SRCR domain-containing protein (CHLRE_04g231222v5), Chlamydomonas reinhardtii

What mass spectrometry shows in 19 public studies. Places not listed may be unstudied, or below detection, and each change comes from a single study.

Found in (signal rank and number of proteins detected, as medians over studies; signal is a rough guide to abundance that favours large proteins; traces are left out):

* cultured cells — #120 of 2300 (15 studies, middle half 68 to 190)

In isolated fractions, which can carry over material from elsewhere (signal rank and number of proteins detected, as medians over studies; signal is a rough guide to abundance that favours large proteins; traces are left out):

* cultured cells, membranes — #94 of 1800 (1 study)
* cultured cells, thylakoids — #260 of 2200 (1 study)
* cultured cells, thylakoid membranes — #280 of 1300 (1 study)
* cultured cells, extracellular vesicles — #380 of 1400 (1 study)

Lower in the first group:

* very low CO2 (24 h) vs high CO2, in wild type, in Chlamydomonas reinhardtii CC-4349 cells grown photoautotrophically: 1.7x (n=6)